Title: Rattus norvegicus LOC100911130 (Mitochondrial import inner membrane translocase subunit TIM17) [D4ACA5]

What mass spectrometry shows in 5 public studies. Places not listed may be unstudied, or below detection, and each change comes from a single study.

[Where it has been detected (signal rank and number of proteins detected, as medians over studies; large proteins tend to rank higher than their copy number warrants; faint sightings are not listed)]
- Sertoli cells: #1900 of 4400 (1 study)
- R28 cells: #2100 of 4200 (1 study)
- spermatocytes: #2300 of 4300 (1 study)
- spermatids: #2400 of 4200 (1 study)
- cardiomyocytes: #3600 of 5500 (1 study)
- heart: #4200 of 6700 (1 study)

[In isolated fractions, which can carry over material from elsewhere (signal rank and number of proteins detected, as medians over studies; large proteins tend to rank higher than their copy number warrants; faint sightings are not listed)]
- L6 myoblasts, membranes: #1600 of 6200 (1 study)

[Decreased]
- 3 days of differentiation vs undifferentiated myoblasts, in membrane-enriched fraction of rat L6 myoblast cell line differentiated into myotubes: 1.4× (n=3)
- 7-day myotubes vs undifferentiated myoblasts, in membrane-enriched fraction of rat L6 myoblast cell line differentiated into myotubes: 1.5× (n=3)